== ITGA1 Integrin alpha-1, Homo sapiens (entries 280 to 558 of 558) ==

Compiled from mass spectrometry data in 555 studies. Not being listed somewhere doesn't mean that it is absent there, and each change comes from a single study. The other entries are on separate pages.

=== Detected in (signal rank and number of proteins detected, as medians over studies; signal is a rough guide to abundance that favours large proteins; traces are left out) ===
transplanted colon organoids [#3300 of 4700 (1 study)]
substantia nigra [#3400 of 5200 (1 study)]
293T cells [#4200 of 7600 (1 study)]
293T cells (Homo sapiens with Severe acute respiratory syndrome coronavirus 2) [#4200 of 7600 (1 study)]
liver endothelial cells [#4500 of 8400 (1 study)]
N/TERT-1 keratinocytes [#4100 of 6900 (1 study)]
DAOY cells [#4100 of 7000 (1 study)]
embryoid bodies [#4200 of 7200 (1 study)]
giant cell tumor of bone cells [#4200 of 7000 (1 study)]
VCaP cells [#4200 of 7100 (1 study)]
luminal progenitor cells [#3900 of 5800 (1 study)]
HMC3 cells [#4600 of 8200 (1 study)]
A2780 cells [#4400 of 7300 (3 studies, 2800 to 4900)]
Caco-2 cells (Homo sapiens with Severe acute respiratory syndrome coronavirus 2) [#4000 of 6300 (2 studies, 3600 to 4400)]
liver sinusoidal endothelial cells [#4200 of 6800 (1 study)]
TT cells [#4600 of 8100 (1 study)]
Ewing sarcoma xenograft tumors (Homo sapiens with Mus musculus) [#3900 of 5600 (1 study)]
gastric cancer cell lines [#4500 of 7500 (1 study)]
HEK293T cells [#4500 of 7400 (8 studies, middle half 3100 to 5000)]
induced hepatocytes [#4000 of 5900 (1 study)]
pericytes [#4200 of 6500 (1 study)]
iPSC-derived neurons [#4300 of 6800 (2 studies, 3900 to 4800)]
Calu-3 cells (Homo sapiens with Severe acute respiratory syndrome coronavirus 2) [#4500 of 7400 (1 study)]
Flp-In T-REx 293 cells [#4800 of 8300 (1 study)]
Caco-2 cells [#4600 of 7400 (1 study)]
iPSC-derived neural cells [#4900 of 8300 (1 study)]
HEK293 cells [#4700 of 7600 (12 studies, middle half 3800 to 4900)]
HT-1080 cells [#5000 of 8500 (2 studies, 4400 to 5500)]
Calu-3 cells [#4600 of 7400 (1 study)]
induced pluripotent stem cells [#4600 of 7200 (1 study)]
AML cells [#4400 of 6600 (1 study)]
A549-hACE2 cells [#4500 of 6700 (1 study)]
TIG-3 cells [#4500 of 6700 (1 study)]
A549-hACE2 cells (Homo sapiens with Severe acute respiratory syndrome coronavirus 2) [#4600 of 6700 (1 study)]
LS1034 cells [#5200 of 7900 (1 study)]
1321N1 cells [#6100 of 11000 (1 study)]
SK-MEL-2 cells [#5300 of 8000 (1 study)]
SW1463 cells [#5600 of 8600 (1 study)]
NCI-H2030 cells [#5400 of 7900 (1 study)]
Merkel cell carcinoma xenograft tumor (Homo sapiens with Mus musculus) [#6400 of 11000 (1 study)]
HEK293 Flp-In cells [#5800 of 8400 (1 study)]
T-REx-293 cells [#6100 of 8900 (1 study)]
MDA-MB-468 cells [#6900 of 11000 (1 study)]
NCI-H660 cells [#6500 of 9500 (1 study)]
HCT116 cells [#7200 of 11000 (1 study)]

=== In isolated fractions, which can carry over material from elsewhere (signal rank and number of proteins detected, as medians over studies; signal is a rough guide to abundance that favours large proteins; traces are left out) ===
HF-TERT fibroblasts, cell surface (Homo sapiens with human cytomegalovirus) [#8 of 1700 (1 study)]
HFFF-TERT fibroblasts, cell surface [#9 of 1900 (2 studies, 6 to 12)]
glomerulus, cellular fraction [#18 of 2300 (1 study)]
pancreatic stellate cells, cell surface [#17 of 1800 (1 study)]
PANC-1 cells, cell surface [#28 of 1400 (1 study)]
cerebral cortex, microvessels [#100 of 6100 (1 study)]
carotid atherosclerotic plaque, extracellular vesicles [#50 of 980 (2 studies, 32 to 67)]
kidney tubulointerstitium, cellular fraction [#72 of 2000 (1 study)]
SH-SY5Y cells, cell surface [#92 of 2300 (1 study)]
trophectoderm stem cells, extracellular vesicles [#96 of 2300 (1 study)]
amniotic fluid, extracellular vesicles [#130 of 3400 (3 studies, 18 to 550)]
placental mesenchymal stromal cells, extracellular vesicles [#72 of 880 (1 study)]
NBL-S cells, plasma membrane [#180 of 4800 (1 study)]
trophectoderm stem cells, cell surface [#85 of 1000 (1 study)]
aortic valve, extracellular vesicles [#86 of 900 (1 study)]
T128 cells, cell surface [#170 of 2800 (1 study)]
appendix, lysosome-enriched fraction [#160 of 2100 (1 study)]
brain microvessels, microvessels [#150 of 1600 (1 study)]
CD14+ monocytes, cell surface [#81 of 500 (1 study)]
Huh7 cells, cytoplasm [#300 of 5700 (1 study)]
PC-3 cells, extracellular vesicles [#130 of 1000 (1 study)]
adipocytes, extracellular vesicles [#120 of 920 (1 study)]
LAPC-4 cells, extracellular vesicles [#310 of 5600 (1 study)]
aorta, heparin cation exchange peak [#190 of 1900 (1 study)]
cerebrospinal fluid, extracellular vesicles [#94 of 470 (1 study)]
fibroblasts, organelles (Homo sapiens with Murine respirovirus) [#360 of 6700 (1 study)]
fibroblasts, organelles [#360 of 6700 (1 study)]
NLF cells, plasma membrane [#290 of 4300 (1 study)]
HepG2 cells, mitochondria [#180 of 1700 (1 study)]
stromal vascular fraction, extracellular vesicles [#96 of 390 (1 study)]
EBV B lymphoblastoid cells, cell surface [#250 of 2700 (1 study)]
HaCaT cells, cell surface [#180 of 1100 (1 study)]
vascular smooth muscle cells, extracellular vesicles [#330 of 3900 (1 study)]
ARPE-19 cells, early endosomes [#270 of 2600 (1 study)]
MRC-5 cells, extracellular vesicles [#170 of 860 (2 studies, 100 to 250)]
monocytes, cell surface [#140 of 500 (1 study)]
SH-SY5Y cells, mitochondria [#330 of 3000 (1 study)]
lung, extracellular vesicles [#280 of 1800 (1 study)]
virions (Zaire ebolavirus with Homo sapiens) [#380 of 3300 (1 study)]
aorta, anion exchange late peak [#230 of 1200 (1 study)]
N/TERT keratinocytes, cell surface [#350 of 2800 (1 study)]
omentum, extracellular matrix [#190 of 730 (1 study)]
glioma cells, extracellular vesicles [#220 of 980 (1 study)]
ARPE-19 cells, extracellular vesicles [#300 of 1700 (1 study)]
liver, microsomes [#460 of 3800 (1 study)]
SK-N-BE(2)-C cells, plasma membrane [#530 of 4900 (1 study)]
pancreatic cancer cell lines, cell surface [#470 of 3600 (1 study)]
primary NK cells, extracellular vesicles [#340 of 1700 (1 study)]
aorta, whole extract [#310 of 1200 (1 study)]
aorta, anion exchange early peak [#300 of 1200 (1 study)]
COLO 205 cells, extracellular vesicles [#400 of 2100 (1 study)]
Ewing sarcoma xenograft tumors, plasma membrane (Homo sapiens with Mus musculus) [#380 of 1800 (1 study)]
neuroblastoma xenograft, plasma membrane [#590 of 4300 (1 study)]
ARPE-19 cells, late endosomes [#450 of 2400 (1 study)]
OVCAR-8 cells, cell surface [#340 of 1300 (1 study)]
lung, soluble fraction [#460 of 2300 (1 study)]
HT-29 cells, extracellular vesicles [#460 of 2300 (1 study)]
liver, low-speed pellet [#580 of 3600 (1 study)]
fibroblasts, nucleus [#790 of 6600 (1 study)]
SH-SY5Y cells, plasma membrane [#660 of 4600 (1 study)]
pancreatic cancer cell lines, culture medium [#410 of 1800 (1 study)]
fibroblasts, nucleus (Homo sapiens with Murine respirovirus) [#830 of 6600 (1 study)]
metastatic melanoma tissue, extracellular vesicles [#870 of 6000 (1 study)]
HEK293T cells, extracellular vesicles [#730 of 4200 (1 study)]
MRC-5 cells, membranes [#680 of 2800 (1 study)]
myoblasts, membranes [#710 of 3000 (1 study)]
virions (Human betaherpesvirus 5 with Homo sapiens) [#680 of 2800 (1 study)]
glioblastoma cells, mitochondria-associated membranes [#1200 of 7500 (1 study)]
white matter, extracellular vesicles [#890 of 3500 (1 study)]
NB-EBC1 cells, plasma membrane [#1200 of 5000 (1 study)]
angular gyrus, sarkosyl-insoluble fraction [#1500 of 7500 (1 study)]
IMR-5 cells, plasma membrane [#1300 of 4500 (1 study)]
IMR-90 cells, soluble fraction [#2000 of 7100 (1 study)]
engineered vascular tissue, soluble extract [#2200 of 8100 (1 study)]

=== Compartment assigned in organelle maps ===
plasma membrane [Flp-In 293 cells, MRC-5 cells, fibroblasts, HFFF2 cells, U2OS cells, HCC827 cells, U251 cells, HEK293 cells, SGBS adipocytes, SGBS preadipocytes]

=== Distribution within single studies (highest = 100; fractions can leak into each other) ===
autonomic ganglia cancer cell lines 100, thyroid cancer cells 54, prostate cancer cell lines 25, liver cancer cell lines 24, down to haematopoietic and lymphoid cancer cell lines 4
hCMEC/D3 cells plasma membrane 100, hCMEC/D3 cells crude membranes 53, HBMEC/ciB cells plasma membrane 13, HBMEC/ciB cells crude membranes 11
HCC70 cells 100, SK-BR-3 cells 34, HCC1937 cells 32, HCC1187 cells 27, down to BT-549 cells 18
SUM149PT cells 100, BT-20 cells 22, MDA-MB-157 cells 17, HCC1419 cells 16, down to MCF7 cells 11
MDA-MB-231 cells 100, HCC1937 cells 27, HCC1599 cells 27, BT-549 cells 24, down to SUM185PE cells 22
hepatocytes 100, hepatic stellate cells 43, Kupffer cells 28, liver sinusoidal endothelial cells 4
foreskin fibroblasts 100, embryoid bodies 40, induced pluripotent stem cells 32
HT-29 cells 100, induced pluripotent stem cells 13, RKO cells 2
embryoid bodies 100, foreskin fibroblasts 77, embryonic stem cells 49
EBV B lymphoblastoid cells cell surface 100, KOPN-8 cells cell surface 1, BV-173 cells cell surface 1, SUP-B15 cells cell surface 1, down to TOM-1 cells cell surface 1
RPMI-7951 cells 100, A375 cells 18, SH-4 cells 12, SK-MEL-1 cells 10, down to SK-MEL-3 cells 4
DND-41 cells 100, TALL-104 cells 94, CCRF-SB cells 86, RPMI-8402 cells 41, down to MOLT-16 cells 5
SU.86.86 cells 100, TT cells 56, KYSE-270 cells 9
iPSC-derived endothelial cells 100, induced pluripotent stem cells 5, HUVEC 5
fractions of trophectoderm stem cells: extracellular vesicles 100, nanovesicles 4, whole 2
Huh7 cells 100, Hep3B cells 96, SNU-387 cells 75, PLC/PRF/5 cells 61, down to HuH-6 cells 1
LPS141 cells 100, SK-MEL-2 cells 33, NCI-H2030 cells 28, A431 cells 21, down to SK-MEL-147 cells 14
Huh7 cells 100, Hep3B cells 95, SNU-387 cells 74, PLC/PRF/5 cells 61, down to Huh-6 cells 1
gastric tumor stroma 100, gastric tumor tissue immune cells 8
fractions of HEK293T cells: REEP5-positive ER membrane vesicles 100, microsomes 71, whole 35
fractions of aorta: heparin cation exchange peak 100, anion exchange late peak 96, whole extract 49
fractions of MDA-MB-231 cells: small extracellular vesicles 100, large extracellular vesicles 74, motile vesicles 54, blebbisomes 32

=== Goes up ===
6 Gy irradiation (48 h) vs untreated, in PBRM1 knockout cells — human 1BR3-hTERT immortalized fibroblasts — 1.5-fold (n=2)
BRAF-inhibitor-resistant A375R vs parental A375, both DMSO-treated — BRAF-inhibitor-resistant human A375R melanoma cells selected with PLX4032 vs human A375 melanoma cells — 1.8-fold (n=4)
3D culture vs 2D culture — human C3A hepatocellular carcinoma cells — 1.6-fold (n=3)
colorectal cancer vs adenoma — colorectal carcinoma tissue vs colorectal adenoma tissue — 2-fold (n=30)
STM METTL3 inhibitor vs DMSO — cultured human cells — 1.8-fold (n=4)
LIN28B siRNA vs non-targeting control siRNA — human Daoy medulloblastoma cells — 2-fold (n=3)
doxycycline-induced anti-PRSS35 shRNA vs anti-PRSS35 shRNA without doxycycline (DMSO) — extracellular matrix purified from cultured human dermal fibroblasts with inducible shRNA, treated with sorbitol — 5.9-fold (n=3)
embryoid body differentiation vs undifferentiated stem cells — embryoid bodies differentiated from human H9 embryonic stem cells vs human H9 embryonic stem cells — 2-fold (n=3)
YRDC knockdown vs control knockdown, both in high threonine medium — human GSC456 glioblastoma stem cells — 1.5-fold (n=4)
COX6B1 knockout vs wild type — human HEK293 cells — 2-fold (n=3)
ATP5F1B knockout vs wild type — human HEK293 cells — 3-fold (n=3)
SDHA knockout vs control — human HEK293 cells — 1.9-fold (n=3)
chronic heat stress 39 °C for 4 days vs 37 °C, wild type — human HEK293T cells — 2.1-fold (n=3)
chronic heat stress 39 °C for 4 days vs 37 °C, Hsp90α knockout — human HEK293T cells — 2.1-fold (n=3)
chronic heat stress 39 °C for 4 days vs 37 °C, Hsp90β knockout — human HEK293T cells — 2.1-fold (n=3)
induced hepatocytes vs iPSCs, both control — induced hepatocytes differentiated from human iPSCs in culture vs human induced pluripotent stem cells — 1.6-fold (n=5)
Ngn2-induced neurons (18 days) vs hiPSCs — human hiPSC-derived Ngn2-induced neurons vs human hiPSCs — 3.1-fold (n=2)
day 1 vs day 0 of neuronal differentiation — H9 human embryonic stem cells differentiating into induced neurons by NGN2 induction — 1.5-fold (n=2)
day 2 vs day 0 of neuronal differentiation — H9 human embryonic stem cells differentiating into induced neurons by NGN2 induction — 1.8-fold (n=2)
day 4 vs day 0 of neuronal differentiation — H9 human embryonic stem cells differentiating into induced neurons by NGN2 induction — 1.7-fold (n=2)
day 6 vs day 0 of neuronal differentiation — H9 human embryonic stem cells differentiating into induced neurons by NGN2 induction — 1.7-fold (n=2)
TNFα and IL-1β stimulation (14 days) vs unstimulated — small extracellular vesicles from the supernatant of human iPSC-derived astrocytes — 2.6-fold (n=5)
pro-fibrotic conditions (no bFGF, higher seeding density) vs control (bFGF) — decellularized extracellular matrix deposited by iPSC-derived cardiac fibroblasts — 12-fold (n=3)
day 60 vs day 5 of maturation, cTnC D65A mutant — human iPSC-derived cardiomyocytes — 27-fold (n=3)
iPSC-derived endothelial cells (day 21) vs undifferentiated iPSCs — human iPSC-derived endothelial cells vs human induced pluripotent stem cells — 17-fold (n=3)
day 13 of differentiation vs day 0 iPSCs — human Ff-I01 iPSCs differentiated into hepatocyte-like cells in 2D culture — 1.6-fold (n=3)
day 17 of differentiation vs day 0 iPSCs — human Ff-I01 iPSCs differentiated into hepatocyte-like cells in 2D culture — 7-fold (n=2)
day 21 of differentiation vs day 0 iPSCs — human Ff-I01 iPSCs differentiated into hepatocyte-like cells in 2D culture — 12-fold (n=3)
pitavastatin (24 h) vs DMSO, in BRAF-inhibitor resistant cells — human K029A melanoma cells — 1.5-fold (n=3)
chronic BRAF-inhibitor resistant vs parental, both DMSO-treated — human K029A melanoma cells — 6.2-fold (n=3)
palbociclib (7 days) vs DMSO, in serum-containing medium — human MDA-MB-231 breast cancer cells — 1.6-fold (n=2)
palbociclib (7 days) vs DMSO, serum-free medium for the last 24 h — human MDA-MB-231 breast cancer cells — 1.5-fold (n=3)
PMA (96 h) vs untreated — human MO3.13 oligodendroglial cell line — 3.7-fold (n=3)
day 10 vs day 1 of differentiation, with IGF1 — primary human myotubes differentiated in culture from skeletal muscle myoblasts in serum-free medium — 1.7-fold (n=4)
pancreatic ductal adenocarcinoma vs normal — formalin-fixed paraffin-embedded pancreas tissue from people — 2.4-fold (n=9)
PC3 prostate cancer cells vs benign RWPE-1 cells, both in MEM — human PC3 prostate cancer cells vs human RWPE-1 benign prostate epithelial cells — 3.6-fold (n=3)
compound T (48 h) vs DMSO — human PC3 cells — 1.5-fold (n=3)
signet ring carcinoma cells vs non-cancerous epithelial cells — laser-microdissected cells from formalin-fixed prostate tissue of a patient with signet ring cell carcinoma — 2.2-fold (n=3)
rosiglitazone vs DMSO (8 days) — in vitro differentiated human SGBS adipocytes — 1.7-fold (n=3)
10 µM TBBPA vs DMSO (8 days) — in vitro differentiated human SGBS adipocytes — 2.4-fold (n=4)
retinoic acid (7 days) vs vehicle — human SH-SY5Y neuroblastoma cells — quantified only in RA 7 d (n=3)
heterozygous USP7 knockout vs wild type, differentiated — human SH-SY5Y neuroblastoma cells — 1.7-fold (n=3)
FT671 vs DMSO, undifferentiated — human SH-SY5Y neuroblastoma cells — 1.7-fold (n=3)
retinoic acid in 10% FBS for 6 days vs undifferentiated — human SH-SY5Y neuroblastoma cells — 8.8-fold (n=3)
retinoic acid then retinoic acid plus TPA in 10% FBS for 6 days vs undifferentiated — human SH-SY5Y neuroblastoma cells — 3.4-fold (n=3)
retinoic acid in 3% FBS for 6 days vs undifferentiated — human SH-SY5Y neuroblastoma cells — 7.1-fold (n=3)
retinoic acid then retinoic acid plus TPA in 3% FBS for 6 days vs undifferentiated — human SH-SY5Y neuroblastoma cells — 3.6-fold (n=3)
differentiation for 10 days vs undifferentiated, wild type — human SH-SY5Y neuroblastoma cells — 12-fold (n=3)
3D culture vs 2D culture — human SK-HEP-1 hepatocellular carcinoma cells — 2.4-fold (n=4)
2 days after wounding vs 1 day after wounding — full-thickness skin biopsies from leg wounds of healthy older adults — 1.3-fold (n=14)
periprosthetic joint infection vs non-infectious arthroplasty failure — sonicate fluid from arthroplasty components removed at revision surgery from people — 2.4-fold (n=24)
semantic dementia vs non-demented controls — laser-microdissected grey matter of temporal cortex from human post-mortem brain — 1.6-fold (n=22)
severe obesity vs non-obese controls — visceral abdominal adipose tissue of adults — 2.2-fold (n=16)
aging vs control — human WI-38 fibroblast cells — 1.7-fold

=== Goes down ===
BRAF inhibitor-resistant vs sensitive A375 cells — human A375 melanoma cells — quantified only in Sensitive (n=3)
riboflavin-deficient vs 1 µM riboflavin medium, 144 h — human A375 melanoma cells — 2.1-fold (n=5)
CR-1-31-B (10 nM, 36 h) vs DMSO — human A375 melanoma cells — 2-fold (n=4)
CR-1-31-B (10 nM, 36 h) vs DMSO — BRAF-inhibitor-resistant human A375R melanoma cells selected with PLX4032 — 2.9-fold (n=4)
bleomycin (60 ug/mL, 72 h) vs DMSO control — human A549 lung adenocarcinoma cells — 1.8-fold (n=5)
adrenocortical tumour vs normal adrenal tissue — adrenal gland tissue from children — 1.6-fold (n=32)
about 26 weeks vs about 20 weeks of gestation — albumin-depleted amniotic fluid from pregnant women — 4.3-fold (n=7)
about 31-33 weeks vs about 20 weeks of gestation — albumin-depleted amniotic fluid from pregnant women — 8.1-fold (n=7)
about 31-33 weeks vs about 26 weeks of gestation — albumin-depleted amniotic fluid from pregnant women — 1.8-fold (n=7)
term vs second trimester gestation — extracellular vesicles isolated from human amniotic fluid — 89-fold (n=6)
triple-negative breast tumor vs matched adjacent non-tumor tissue — surgically resected breast tissue from patients with triple-negative breast cancer — 4-fold (n=9)
directed maturation protocol vs serum-free protocol — human pluripotent stem cell-derived cardiac organoids — 3.1-fold (n=4)
development group (neonates and infants) vs children and adults — brain microvessels isolated from post-mortem human cortex — 1.9-fold (n=10)
primary colorectal cancer tumour vs normal colon tissue — formalin-fixed paraffin-embedded tissue from colorectal cancer patients — 1.8-fold (n=16)
primary colorectal carcinoma vs normal adjacent mucosa — colon tissue of patients with metastatic colorectal cancer — 2.7-fold (n=4)
colorectal cancer tumor vs adjacent normal tissue — colon tissue from colorectal cancer patients — 1.7-fold (n=45)
rosiglitazone vs solvent control — adipocytes differentiated in culture from stromal vascular fraction cells of human subcutaneous adipose tissue — 2.1-fold (n=7)
MG132 vs DMSO in cysteine-free medium — human HEK293T cells — 1.9-fold (n=4)
HNF4A DNA-binding domain deletion vs wild type, at day 16 — immature hepatocytes (day 16 of differentiation) derived from human embryonic stem cells — 8.2-fold (n=4)
NCGC-6782 (1 µM, 24 h) vs DMSO — human HT-1080 cells — 2.2-fold (n=4)
hydrogen peroxide (2 h, lysed 24 h later) vs untreated — proliferative early-passage human IMR90 lung fibroblasts — 1.9-fold (n=3)
replicative senescence vs proliferative cells — human IMR90 lung fibroblasts — 2.3-fold (n=4)
replicative senescence vs proliferative — human IMR90 lung fibroblasts — 1.7-fold (n=4)
replicative senescence vs proliferative, both treated with 8 uM Bortezomib for 4 h — human IMR90 lung fibroblasts — 1.8-fold (n=4)
day 12 vs day 0 of neuronal differentiation — H9 human embryonic stem cells differentiating into induced neurons by NGN2 induction — 1.6-fold (n=2)
FAM134C-GFP rescue vs double knockout without rescue — human H9 embryonic stem cell-derived induced neurons at day 12 of differentiation — 1.4-fold (n=3)
iPSC 201B7 vs parental dermal fibroblasts — human induced pluripotent stem cells 201B7 vs human dermal fibroblasts HDF1388 in culture — 37-fold (n=3)
aneurysm tissue without thrombus vs control aorta — infrarenal abdominal aorta tissue from human adults — 4.4-fold (n=5)
Crohn's disease vs healthy control — intestinal biopsies (ileum or colon) from newly diagnosed, treatment-naive patients and healthy controls — 1.9-fold (n=67)
pitavastatin plus GGPP vs pitavastatin alone, in BRAF-inhibitor resistant cells — human K029A melanoma cells — 1.5-fold (n=3)
chromophobe renal cell carcinoma tumour vs adjacent healthy kidney tissue — adjacent non-tumour kidney tissue from patients with chromophobe renal cell carcinoma — 4.1-fold (n=10)
hepatocellular carcinoma tumor vs adjacent non-tumor tissue — liver tissue from patients with hepatocellular carcinoma — 1.9-fold (n=124)
lymphocyte-rich hepatocellular carcinoma vs adjacent normal tissue — formalin-fixed paraffin-embedded liver tissue from patients with hepatocellular carcinoma — 1.7-fold (n=13)
severe alcohol-related hepatitis vs alcohol-related cirrhosis — RIPA-insoluble protein fraction of human liver tissue — 1.7-fold (n=11)
idiopathic pulmonary fibrosis vs control — lung tissue biopsies from adult patients — 1.7-fold (n=11)
lung adenocarcinoma vs matched adjacent normal lung — surgically resected lung tissue from lung adenocarcinoma patients — 3-fold (n=22)
lung tumor vs normal tumor-adjacent tissue — lung tissue of non-small cell lung cancer patients — 3.1-fold (n=25)
IFNγ (250 U/ml, 48 h) vs untreated — human MD55A3 melanoma cells — 3.6-fold (n=2)
differentiated vs undifferentiated, wild type — human SH-SY5Y neuroblastoma cells — 2.7-fold (n=3)
7 days after wounding vs 1 day after wounding — full-thickness skin biopsies from leg wounds of healthy older adults — 1.3-fold (n=14)
APBD vs healthy control, untreated, after 48 h starvation — cultured human skin fibroblasts — 2.4-fold (n=3)
SW620 vs SW480 cells — human SW620 colorectal adenocarcinoma cells vs human SW480 colorectal adenocarcinoma cells — 2-fold (n=3)

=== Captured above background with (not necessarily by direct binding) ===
HA-calnexin pull-down vs HA tag alone, mock-infected — anti-HA pull-downs from human A549 cells constitutively expressing HA-tagged proteins — quantified only in CNX mock (n=4)
anti-PD-L1 proximity biotinylation pull-down vs IgG1 isotype control — streptavidin pull-downs of surface proximity-biotinylated proteins from human BLM melanoma cells — 4.7-fold (n=3)
extracellular vesicles vs conditioned medium — extracellular vesicles from primary human dermal fibroblasts cultured in serum-free medium vs conditioned medium of primary human dermal fibroblasts cultured in serum-free medium — quantified only in DF vesicles (n=3)
Kir2.1 wild-type BioID vs transmembrane control BioID — BirA*-FLAG bait BioID streptavidin pull-downs from human Flp-In T-REx 293 cells — quantified only in Kir2.1 WT (n=3)
Kir2.1 Δ314-315 mutant BioID vs transmembrane control BioID — BirA*-FLAG bait BioID streptavidin pull-downs from human Flp-In T-REx 293 cells — quantified only in Kir2.1 mutant (n=3)
biotinylated glycoproteins vs non-biotinylated background, parental cells — cell surface of human 293T cells — 390-fold (n=4)
biotinylated glycoproteins vs non-biotinylated background, TECPR2 mutant cells — cell surface of human 293T cells — 420-fold (n=4)
TLR7 probe vs IgG control — streptavidin pull-downs of cell-surface proximity-labelled human MEL562 melanoma cells — 12-fold (n=3)
TYK2-TurboID vs TurboID-GFP-NES, no IFN-α2 — streptavidin pull-downs of biotinylated proteins from human MRC-5/hTERT lung fibroblasts expressing TurboID fusions — 100-fold (n=3)
TYK2-TurboID vs TurboID-GFP-NES, both with IFN-α2 for 20 min — streptavidin pull-downs of biotinylated proteins from human MRC-5/hTERT lung fibroblasts expressing TurboID fusions — 120-fold (n=3)
TYK2-TurboID vs TurboID-GFP-NES, both with IFN-α2 for 120 min — streptavidin pull-downs of biotinylated proteins from human MRC-5/hTERT lung fibroblasts expressing TurboID fusions — 100-fold (n=3)
3D spheres enriched for cancer stem cells vs adherent 2D culture — primary high-grade serous ovarian cancer cells derived from patient ascites and cultured ex vivo — 2.1-fold (n=10)

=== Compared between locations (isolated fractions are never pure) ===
anion exchange late peak vs protein extract — guanidine-HCl extracts of thoracic aortic aneurysm tissue from patients — 2-fold higher (n=4)
heparin cation exchange peak vs protein extract — guanidine-HCl extracts of thoracic aortic aneurysm tissue from patients — 1.9-fold higher (n=4)
density fraction 4 (endo-lysosomal-enriched EVs) vs fraction 1 (plasma membrane-enriched EVs) — extracellular vesicles isolated by density gradient from postmortem brain tissue of individuals with Alzheimer's disease — 1.8-fold lower (n=8)
density fraction 7 (mitochondria-enriched EVs) vs fraction 4 (endo-lysosomal-enriched EVs) — extracellular vesicles isolated by density gradient from postmortem brain tissue of individuals with Alzheimer's disease — 2.1-fold lower (n=8)
density fraction 8 vs fraction 1 — extracellular vesicles isolated by density gradient from postmortem brain tissue of individuals with Alzheimer's disease — 3.3-fold lower (n=5)
P1 subpopulation vs unfractionated bulk sEVs — Homo sapiens cardiac progenitor cells extracellular vesicles — 9.9-fold higher (n=4)
membrane/organelle fraction vs cytosol, resting cells — Homo sapiens CD4+ T cells — 2.6-fold higher (n=3)
isolated cerebral vessels vs bulk cortical tissue — cortical brain tissue of healthy adult humans — 57-fold higher (n=4)
epithelium overlying fibroblastic foci vs IPF alveoli — laser-capture microdissected formalin-fixed lung tissue from humans — 9.3-fold lower (n=11)
fibroblastic foci vs IPF alveoli — laser-capture microdissected formalin-fixed lung tissue from humans — 1.7-fold higher (n=12)
fibroblasts vs iPSCs — Homo sapiens — 3.1-fold higher (n=3)
foreskin fibroblasts vs H9 embryonic stem cells — Homo sapiens — 1.6-fold higher (n=3)
HBMEC/ciB vs hCMEC/D3 plasma membrane — Homo sapiens plasma membrane — 7.6-fold lower (n=3)
plasma membrane vs crude membrane in hCMEC/D3 cells — Homo sapiens hCMEC/D3 cells — 1.8-fold higher (n=3)
HepG2 cells vs PH5CH hepatocytes — Homo sapiens — 3.7-fold higher (n=3)
HT-29 cells vs iPSCs — Homo sapiens — 6.9-fold higher (n=3)
liver sinusoidal endothelial cells vs hepatocytes — Homo sapiens — 27-fold lower (n=3)
blood vessels vs alveoli — laser-microdissected formalin-fixed paraffin-embedded lung sections from people with idiopathic pulmonary fibrosis — 3-fold higher (n=3)
MoVes vs small EVs — extracellular vesicles from human MDA-MB-231 breast cancer cells — 1.8-fold lower (n=3)
extracellular vesicle fraction vs soluble factor fraction — serum-free conditioned medium of human MRC5 lung fibroblasts — 18-fold higher (n=5)
islets vs exocrine tissue, non-pregnant — Homo sapiens — 1.5-fold higher (n=6)
stroma vs tumor epithelium — Homo sapiens — 4.6-fold higher (n=15)
RS4;11 B-ALL cells vs EBV B lymphoblastoid cells — Homo sapiens cell surface — quantified only in EBV B cells (n=3)
tumor cell compartment vs stroma compartment, primary tumor — Homo sapiens — quantified only in Primary stroma (n=12)
small extracellular vesicles vs cell lysate — human SW480 colorectal cancer cells — quantified only in SW480 sEV (n=3)
extracellular vesicles vs whole cell lysate — Homo sapiens trophectoderm stem cells — 43-fold higher (n=6)

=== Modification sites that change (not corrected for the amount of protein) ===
N100 N-glycosylation (EndoH-released, HexNAc-marked asparagine) (P56199): EDEM2 siRNA knockdown vs scrambled siRNA control — human A375 melanoma cells stably expressing soluble tyrosinase — 4.2-fold higher (n=4)
N532 N-glycosylation (EndoH-released, HexNAc-marked asparagine) (P56199): EDEM2 siRNA knockdown vs scrambled siRNA control — human A375 melanoma cells stably expressing soluble tyrosinase — 4-fold higher (n=4)
N840 N-glycosylation (EndoH-released, HexNAc-marked asparagine) (P56199): EDEM2 siRNA knockdown vs scrambled siRNA control — human A375 melanoma cells stably expressing soluble tyrosinase — 3.6-fold higher (n=4)